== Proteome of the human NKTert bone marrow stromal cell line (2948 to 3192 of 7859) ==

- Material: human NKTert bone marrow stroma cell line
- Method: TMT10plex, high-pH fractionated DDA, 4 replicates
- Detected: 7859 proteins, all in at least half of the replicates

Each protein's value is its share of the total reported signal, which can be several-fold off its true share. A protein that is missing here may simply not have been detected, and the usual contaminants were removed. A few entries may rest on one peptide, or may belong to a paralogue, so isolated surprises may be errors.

- Acylglycerol kinase, mitochondrial (AGK) [Q53H12] — 77 ppm
- Ribosomal protein uL30-like (RPL7L1) [Q6DKI1] — 77 ppm
- Serine/threonine-protein phosphatase 6 regulatory ankyrin repeat subunit A (ANKRD28) [O15084] — 76 ppm
- Death domain-associated protein 6 (DAXX) [Q9UER7] — 76 ppm
- Copine-8 (CPNE8) [Q86YQ8] — 76 ppm
- L-aminoadipate-semialdehyde dehydrogenase-phosphopantetheinyl transferase (AASDHPPT) [Q9NRN7] — 76 ppm
- Proteasome inhibitor PI31 subunit (PSMF1) [Q5QPM7] — 76 ppm
- Myotubularin-related protein 5 (SBF1) [O95248] — 76 ppm
- Telomerase reverse transcriptase (TERT) [O14746] — 76 ppm
- Neurotrimin (NTM) [Q9P121] — 76 ppm
- Conserved oligomeric Golgi complex subunit 3 (COG3) [Q96JB2] — 76 ppm
- Queuine tRNA-ribosyltransferase accessory subunit 2 (QTRT2) [Q9H974] — 76 ppm
- Nucleoporin NUP35 (NUP35) [Q8NFH5] — 76 ppm
- Small ribosomal subunit protein mS35 (MRPS35) [P82673] — 76 ppm
- GDP-fucose protein O-fucosyltransferase 2 (POFUT2) [Q9Y2G5] — 76 ppm
- NADH dehydrogenase [ubiquinone] 1 alpha subcomplex subunit 8 (NDUFA8) [P51970] — 76 ppm
- Adenylate kinase 9 (AK9) [J3KP89] — 76 ppm
- Ubiquitin-like protein 5 (UBL5) [Q9BZL1] — 76 ppm
- Peptidyl-glycine alpha-amidating monooxygenase (PAM) [P19021] — 76 ppm
- Mediator of RNA polymerase II transcription subunit 20 (MED20) [Q9H944] — 76 ppm
- Integrin beta-5 (ITGB5) [P18084] — 76 ppm
- Ras-related protein R-Ras (RRAS) [P10301] — 76 ppm
- Astrocytic phosphoprotein PEA-15 (PEA15) [Q15121] — 76 ppm
- ASNA1 [A0A087WXS7] — 76 ppm
- Eukaryotic translation initiation factor 2D (EIF2D) [P41214] — 76 ppm
- Cadherin-2 (CDH2) [P19022] — 76 ppm
- Synaptosomal-associated protein 23 (SNAP23) [O00161] — 76 ppm
- Transcription regulator protein BACH1 (BACH1) [O14867] — 76 ppm
- SUMO-conjugating enzyme UBC9 (UBE2I) [P63279] — 76 ppm
- Persulfide dioxygenase ETHE1, mitochondrial (ETHE1) [M0QXB5] — 76 ppm
- DNA topoisomerase 2-binding protein 1 (TOPBP1) [Q92547] — 75 ppm
- Autophagy-related protein 2 homolog B (ATG2B) [Q96BY7] — 75 ppm
- Calcium-transporting ATPase (ATP2C1) [B4E2Q0] — 75 ppm
- Pro-cathepsin H (CTSH) [A0A087X0D5] — 75 ppm
- Protein arginine N-methyltransferase 3 (PRMT3) [O60678] — 75 ppm
- Myomegalin (PDE4DIP) [A0A0A0MRM1] — 75 ppm
- 3-ketodihydrosphingosine reductase (KDSR) [Q06136] — 75 ppm
- Neurofascin (NFASC) [H7BY57] — 75 ppm
- Slit homolog 2 protein (SLIT2) [O94813] — 75 ppm
- E3 ubiquitin-protein ligase CBL (CBL) [P22681] — 75 ppm
- Neuropilin-1 (NRP1) [O14786] — 75 ppm
- Serine/threonine-protein kinase OSR1 (OXSR1) [O95747] — 75 ppm
- Unhealthy ribosome biogenesis protein 2 homolog (URB2) [Q14146] — 75 ppm
- Ras-related protein Rab-32 (RAB32) [Q13637] — 75 ppm
- Discoidin, CUB and LCCL domain-containing protein 2 (DCBLD2) [Q96PD2] — 75 ppm
- Neurofibromin (NF1) [P21359] — 75 ppm
- Nischarin (NISCH) [Q9Y2I1] — 75 ppm
- Prefoldin subunit 5 (PFDN5) [Q99471] — 75 ppm
- 28S ribosomal protein S18a, mitochondrial (MRPS18A) [Q5QPA5] — 75 ppm
- Ankyrin repeat domain-containing protein 13A (ANKRD13A) [Q8IZ07] — 75 ppm
- Mediator of RNA polymerase II transcription subunit 23 (MED23) [Q9ULK4] — 74 ppm
- H/ACA ribonucleoprotein complex subunit 2 (NHP2) [Q9NX24] — 74 ppm
- Arf-GAP domain and FG repeat-containing protein 1 (AGFG1) [P52594] — 74 ppm
- Palmitoyl-protein thioesterase 1 (PPT1) [P50897] — 74 ppm
- Kinase D-interacting substrate of 220 kDa (KIDINS220) [Q9ULH0] — 74 ppm
- Protein-lysine 6-oxidase (LOX) [P28300] — 74 ppm
- Prenylcysteine oxidase 1 (PCYOX1) [Q9UHG3] — 74 ppm
- Gamma-tubulin complex component 3 (TUBGCP3) [Q96CW5] — 74 ppm
- Melanoma-associated antigen D1 (MAGED1) [Q9Y5V3] — 74 ppm
- Transmembrane protein 115 (TMEM115) [Q12893] — 74 ppm
- Solute carrier family 12 member 4 (SLC12A4) [Q9UP95] — 74 ppm
- Transmembrane 9 superfamily member (E9PSI1) — 74 ppm
- Splicing factor YJU2 (YJU2) [Q9BW85] — 74 ppm
- tRNA-splicing endonuclease subunit Sen34 (TSEN34) [A0A024R4N9] — 74 ppm
- Sperm-associated antigen 5 (SPAG5) [Q96R06] — 74 ppm
- Calpain-5 (CAPN5) [A0A087X0C8] — 74 ppm
- Tetratricopeptide repeat protein 9C (TTC9C) [Q8N5M4] — 74 ppm
- Acidic fibroblast growth factor intracellular-binding protein (FIBP) [E9PSD3] — 74 ppm
- Ferrochelatase, mitochondrial (FECH) [P22830] — 74 ppm
- Mediator of RNA polymerase II transcription subunit 16 (MED16) [Q9Y2X0] — 74 ppm
- Golgi reassembly stacking protein 1, 65kDa, isoform CRA_d (GORASP1) [G3V0G1] — 74 ppm
- Tripartite motif-containing protein 59 (TRIM59-IFT80) [H3BRJ5] — 74 ppm
- ATP-dependent RNA helicase DDX19A (DDX19A) [Q9NUU7] — 74 ppm
- Charged multivesicular body protein 2a (CHMP2A) [O43633] — 74 ppm
- Small COPII coat GTPase SAR1B (SAR1B) [Q9Y6B6] — 74 ppm
- CUB domain-containing protein 1 (CDCP1) [Q9H5V8] — 74 ppm
- Dedicator of cytokinesis protein 4 (DOCK4) [H0Y599] — 73 ppm
- Guanine nucleotide-binding protein subunit beta-like protein 1 (GNB1L) [Q9BYB4] — 73 ppm
- MICOS complex subunit (CHCHD6) [J3QTA6] — 73 ppm
- Cell division cycle protein 23 homolog (CDC23) [Q9UJX2] — 73 ppm
- Echinoderm microtubule associated protein like 3, isoform CRA_e (EML3) [B7WPE2] — 73 ppm
- Leucine-rich repeat protein SHOC-2 (SHOC2) [Q9UQ13] — 73 ppm
- Ethanolamine-phosphate cytidylyltransferase (PCYT2) [Q99447] — 73 ppm
- DDRGK domain-containing protein 1 (DDRGK1) [Q96HY6] — 73 ppm
- CDK5 regulatory subunit-associated protein 2 (CDK5RAP2) [Q96SN8] — 73 ppm
- Guanine nucleotide-binding protein G(s) subunit alpha isoforms short (GNAS) [P63092] — 73 ppm
- CDGSH iron-sulfur domain-containing protein 3, mitochondrial (CISD3) [P0C7P0] — 73 ppm
- Mitochondrial import inner membrane translocase subunit Tim10 (TIMM10) [P62072] — 73 ppm
- NAD-dependent protein deacetylase sirtuin-2 (SIRT2) [A0A087WYM3] — 73 ppm
- Activating signal cointegrator 1 (TRIP4) [Q15650] — 73 ppm
- Disintegrin and metalloproteinase domain-containing protein 10 (ADAM10) [O14672] — 73 ppm
- Phosphatidylinositol 3,4,5-trisphosphate-dependent Rac exchanger 1 protein (PREX1) [Q8TCU6] — 73 ppm
- General transcription factor IIH subunit 3 (GTF2H3) [F5GWD3] — 73 ppm
- mRNA (2'-O-methyladenosine-N(6)-)-methyltransferase (PCIF1) [Q9H4Z3] — 73 ppm
- Dynein axonemal assembly factor 10 (DNAAF10) [Q96MX6] — 73 ppm
- FNBP1 protein (FNBP1) [B7ZL14] — 73 ppm
- Splicing regulator SDE2 (SDE2) [Q6IQ49] — 73 ppm
- [F-actin]-monooxygenase MICAL2 (MICAL2) [O94851] — 73 ppm
- Probable arginine--tRNA ligase, mitochondrial (RARS2) [Q5T160] — 73 ppm
- Lysine-specific demethylase 2A (KDM2A) [I3VM54] — 73 ppm
- Serine/threonine-protein kinase PAK 1 (PAK1) [Q13153] — 73 ppm
- Microsomal glutathione S-transferase 1 (MGST1) [P10620] — 73 ppm
- Ubiquitin-conjugating enzyme E2 variant 2 (UBE2V2) [Q15819] — 73 ppm
- Y-box-binding protein 3 (YBX3) [P16989] — 73 ppm
- Estradiol 17-beta-dehydrogenase 11 (HSD17B11) [D6RCD0] — 73 ppm
- LRP chaperone MESD (MESD) [Q14696] — 73 ppm
- LanC-like protein 1 (LANCL1) [E9PHS0] — 73 ppm
- UDP-glucose 4-epimerase (GALE) [Q14376] — 73 ppm
- Retinoid-inducible serine carboxypeptidase (SCPEP1) [Q9HB40] — 73 ppm
- Ubiquitin-associated and SH3 domain-containing protein B (UBASH3B) [Q8TF42] — 73 ppm
- THO complex subunit 7 (THOC7) [Q6I9Y2] — 73 ppm
- DAZ-associated protein 1 (DAZAP1) [K7EK33] — 72 ppm
- Carbamoyl-phosphate synthase [ammonia], mitochondrial (CPS1) [P31327] — 72 ppm
- Beclin-1 (BECN1) [Q14457] — 72 ppm
- 1-phosphatidylinositol 3-phosphate 5-kinase (PIKFYVE) [Q9Y2I7] — 72 ppm
- Transcription elongation factor A protein-like 3 (TCEAL3) [Q969E4] — 72 ppm
- Ribosome biogenesis protein NSA2 homolog (NSA2) [O95478] — 72 ppm
- Dehydrogenase/reductase SDR family member 4 (DHRS4) [Q9BTZ2] — 72 ppm
- Hydroxyacylglutathione hydrolase, mitochondrial (HAGH) [Q16775] — 72 ppm
- Aladin (AAAS) [Q9NRG9] — 72 ppm
- Programmed cell death protein 6 (PDCD6) [O75340] — 72 ppm
- Dual specificity protein phosphatase 3 (DUSP3) [P51452] — 72 ppm
- Endoplasmic reticulum-Golgi intermediate compartment protein 1 (ERGIC1) [Q969X5] — 72 ppm
- E3 ubiquitin-protein ligase MYCBP2 (MYCBP2) [O75592] — 72 ppm
- Glutamine synthetase (GLUL) [P15104] — 72 ppm
- Reticulocalbin-3 (RCN3) [Q96D15] — 72 ppm
- Thiopurine S-methyltransferase (TPMT) [P51580] — 72 ppm
- DDB1- and CUL4-associated factor 6 (DCAF6) [Q58WW2] — 72 ppm
- Probable ATP-dependent RNA helicase DDX31 (DDX31) [F8WAJ0] — 72 ppm
- Mitogen-activated protein kinase kinase kinase 7 (MAP3K7) [O43318] — 72 ppm
- Notchless protein homolog 1 (NLE1) [Q9NVX2] — 72 ppm
- E3 ubiquitin-protein ligase RNF181 (RNF181) [C9J1C6] — 72 ppm
- E3 SUMO-protein ligase ZNF451 (ZNF451) [E9PH99] — 72 ppm
- General transcription and DNA repair factor IIH helicase/translocase subunit XPB (ERCC3) [P19447] — 72 ppm
- Phosphatidylinositol 4-kinase alpha (PI4KA) [J3KN10] — 72 ppm
- SAM and SH3 domain-containing protein 1 (SASH1) [O94885] — 72 ppm
- E3 ubiquitin-protein ligase TRIM65 (TRIM65) [Q6PJ69] — 72 ppm
- GDP-mannose 4,6 dehydratase (GMDS) [O60547] — 72 ppm
- PMS1 protein homolog 1 (PMS1) [P54277] — 72 ppm
- Neuroplastin (NPTN) [Q9Y639] — 72 ppm
- Inositol polyphosphate 1-phosphatase (INPP1) [P49441] — 72 ppm
- Exportin-4 (XPO4) [F2Z2X4] — 72 ppm
- HAUS augmin-like complex subunit 6 (HAUS6) [Q7Z4H7] — 72 ppm
- PRA1 family protein 3 (ARL6IP5) [O75915] — 72 ppm
- F-box only protein 38 (FBXO38) [Q6PIJ6] — 71 ppm
- Aflatoxin B1 aldehyde reductase member 2 (AKR7A2) [H3BLU7] — 71 ppm
- Protein GPR108 (GPR108) [Q9NPR9] — 71 ppm
- Quinone oxidoreductase PIG3 (TP53I3) [Q53FA7] — 71 ppm
- Telomerase-binding protein EST1A (SMG6) [Q86US8] — 71 ppm
- Poly(ADP-ribose) glycohydrolase (PARG) [Q86W56] — 71 ppm
- Ran-binding protein 9 (RANBP9) [Q96S59] — 71 ppm
- Monocarboxylate transporter 1 (SLC16A1) [P53985] — 71 ppm
- Integrator complex subunit 11 (INTS11) [Q5TA45] — 71 ppm
- Lysine-specific demethylase 3A (KDM3A) [F5H070] — 71 ppm
- La-related protein 4B (LARP4B) [Q92615] — 71 ppm
- Fucose-1-phosphate guanylyltransferase (FPGT) [O14772] — 71 ppm
- Kinesin-like protein KIF20A (KIF20A) [O95235] — 71 ppm
- Secretory carrier-associated membrane protein 1 (SCAMP1) [O15126] — 71 ppm
- Glycerol kinase (GK) [P32189] — 71 ppm
- Voltage-dependent L-type calcium channel subunit alpha-1F (CACNA1F) [O60840] — 71 ppm
- Protein RER1 (RER1) [O15258] — 71 ppm
- Antiviral innate immune response receptor RIG-I (RIGI) [O95786] — 71 ppm
- Lysosome-associated membrane glycoprotein 1 (LAMP1) [P11279] — 71 ppm
- Eukaryotic translation initiation factor 3 subunit K (EIF3K) [K7ERF1] — 71 ppm
- Syntaxin-16 (STX16) [O14662] — 71 ppm
- E3 ubiquitin-protein ligase UBR1 (UBR1) [Q8IWV7] — 71 ppm
- High mobility group nucleosome-binding domain-containing protein 3 (HMGN3) [Q15651] — 71 ppm
- GTPase Era, mitochondrial (ERAL1) [O75616] — 71 ppm
- CD99 antigen-like protein 2 (CD99L2) [Q8TCZ2] — 71 ppm
- Ras-related protein Rab-9A (RAB9A) [P51151] — 71 ppm
- Calmegin (CLGN) [O14967] — 70 ppm
- Reactive oxygen species modulator 1 (ROMO1) [P60602] — 70 ppm
- Nucleolus and neural progenitor protein (NEPRO) [Q6NW34] — 70 ppm
- Ankyrin repeat domain-containing protein 50 (ANKRD50) [Q9ULJ7] — 70 ppm
- Splicing factor 3B subunit 5 (SF3B5) [Q9BWJ5] — 70 ppm
- DNA-directed RNA polymerase, mitochondrial (POLRMT) [O00411] — 70 ppm
- ATP-dependent RNA helicase DDX19B (DDX19B) [H3BQK0] — 70 ppm
- Exosome complex component RRP46 (EXOSC5) [Q9NQT4] — 70 ppm
- Alpha-1,3-mannosyl-glycoprotein 2-beta-N-acetylglucosaminyltransferase (MGAT1) [P26572] — 70 ppm
- PITH domain-containing protein 1 (PITHD1) [Q9GZP4] — 70 ppm
- Cytokine receptor-like factor 3 (CRLF3) [Q8IUI8] — 70 ppm
- Ribonuclease H2 subunit B (RNASEH2B) [A0A087WXR7] — 70 ppm
- E3 ubiquitin-protein ligase TRIM56 (TRIM56) [Q9BRZ2] — 70 ppm
- DNA-directed RNA polymerase III subunit RPC2 (POLR3B) [Q9NW08] — 70 ppm
- E3 ubiquitin-protein ligase UBR2 (UBR2) [Q8IWV8] — 70 ppm
- Histone deacetylase (HDAC7) [J3KPH8] — 70 ppm
- Beta-2-microglobulin (B2M) [P61769] — 70 ppm
- 2-aminoethanethiol dioxygenase (ADO) [Q96SZ5] — 70 ppm
- Receptor-type tyrosine-protein phosphatase mu (PTPRM) [E7EPS8] — 70 ppm
- Breast cancer anti-estrogen resistance protein 1 (BCAR1) [P56945] — 70 ppm
- Developmentally-regulated GTP-binding protein 2 (DRG2) [P55039] — 70 ppm
- Pre-mRNA-splicing factor SLU7 (SLU7) [O95391] — 70 ppm
- Nucleoporin NUP42 (NUP42) [O15504] — 70 ppm
- Signal-induced proliferation-associated 1-like protein 1 (SIPA1L1) [O43166] — 70 ppm
- F-box only protein 22 (FBXO22) [Q8NEZ5] — 70 ppm
- Dipeptidyl peptidase 2 (DPP7) [Q9UHL4] — 70 ppm
- Serine/threonine-protein kinase 24 (STK24) [B4DR80] — 69 ppm
- Putative heat shock protein HSP 90-beta 2 (HSP90AB2P) [Q58FF8] — 69 ppm
- Squalene synthase (FDFT1) [P37268] — 69 ppm
- Actin-binding LIM protein 3 (ABLIM3) [O94929] — 69 ppm
- Toll-interacting protein (TOLLIP) [Q9H0E2] — 69 ppm
- Cell division cycle protein 20 homolog (CDC20) [Q12834] — 69 ppm
- Ubiquitin-conjugating enzyme E2 Q1 (UBE2Q1) [Q7Z7E8] — 69 ppm
- Rho GTPase-activating protein 7 (DLC1) [Q96QB1] — 69 ppm
- Constitutive coactivator of peroxisome proliferator-activated receptor gamma (FAM120B) [A0A0D9SEJ5] — 69 ppm
- H/ACA ribonucleoprotein complex subunit 1 (GAR1) [Q9NY12] — 69 ppm
- Ras-related protein Rab-6A (RAB6A) [P20340] — 69 ppm
- Small ribosomal subunit protein mS26 (MRPS26) [Q9BYN8] — 69 ppm
- Anoctamin-6 (ANO6) [Q4KMQ2] — 69 ppm
- Peroxiredoxin-5, mitochondrial (PRDX5) [P30044] — 69 ppm
- Serine/threonine-protein kinase Chk1 (CHEK1) [J3KN87] — 69 ppm
- 7SK snRNA methylphosphate capping enzyme (MEPCE) [Q7L2J0] — 69 ppm
- Nucleolysin TIA-1 isoform p40 (TIA1) [C9JTN7] — 69 ppm
- NADH dehydrogenase [ubiquinone] 1 beta subcomplex subunit 7 (NDUFB7) [P17568] — 69 ppm
- MAP kinase-activated protein kinase 3 (MAPKAPK3) [Q16644] — 69 ppm
- Nitric oxide-associated protein 1 (NOA1) [Q8NC60] — 68 ppm
- Phosphorylase b kinase regulatory subunit alpha, skeletal muscle isoform (PHKA1) [P46020] — 68 ppm
- Interferon regulatory factor 2-binding protein 1 (IRF2BP1) [Q8IU81] — 68 ppm
- Periphilin-1 (PPHLN1) [F8W0Q9] — 68 ppm
- Nuclear receptor-binding protein (NRBP1) [F8W6G1] — 68 ppm
- Proto-oncogene tyrosine-protein kinase Src (SRC) [P12931] — 68 ppm
- Thyroid transcription factor 1-associated protein 26 (CCDC59) [Q9P031] — 68 ppm
- Translation initiation factor IF-2, mitochondrial (MTIF2) [P46199] — 68 ppm
- F-box/WD repeat-containing protein 11 (FBXW11) [Q9UKB1] — 68 ppm
- SLIT-ROBO Rho GTPase-activating protein 2 (SRGAP2) [O75044] — 68 ppm
- Hypoxia-inducible factor 1-alpha inhibitor (HIF1AN) [Q9NWT6] — 68 ppm
- Large ribosomal subunit protein uL16m (MRPL16) [Q9NX20] — 68 ppm
- Calcium/calmodulin-dependent protein kinase type II subunit gamma (CAMK2G) [Q13555] — 68 ppm
- Mitochondrial tRNA methylthiotransferase CDK5RAP1 (CDK5RAP1) [Q96SZ6] — 68 ppm
- Pyrroline-5-carboxylate reductase 1, mitochondrial (PYCR1) [P32322] — 68 ppm
- KN motif and ankyrin repeat domain-containing protein 1 (KANK1) [Q14678] — 68 ppm
- Sodium-coupled neutral amino acid symporter 2 (SLC38A2) [Q96QD8] — 68 ppm
- Small ribosomal subunit protein uS12m (MRPS12) [O15235] — 68 ppm
- Exosome complex component RRP40 (EXOSC3) [Q9NQT5] — 67 ppm
- BolA-like protein 2 (BOLA2) [Q9H3K6] — 67 ppm
- BMP-2-inducible protein kinase (BMP2K) [Q9NSY1] — 67 ppm
- DDB1- and CUL4-associated factor 7 (DCAF7) [P61962] — 67 ppm
- MTOR-associated protein MEAK7 (MEAK7) [Q6P9B6] — 67 ppm
- Ras-related protein Rab-22A (RAB22A) [Q9UL26] — 67 ppm
- Probable ATP-dependent RNA helicase DDX60 (DDX60) [Q8IY21] — 67 ppm
- Protein FAM136A (FAM136A) [E7EQY1] — 67 ppm
- Disks large-associated protein 4 (DLGAP4) [Q9Y2H0] — 67 ppm
- Splicing factor, arginine/serine-rich 19 (SCAF1) [Q9H7N4] — 67 ppm
- Cell cycle control protein 50A (TMEM30A) [Q9NV96] — 67 ppm
- RNA polymerase II-associated protein 1 (RPAP1) [Q9BWH6] — 67 ppm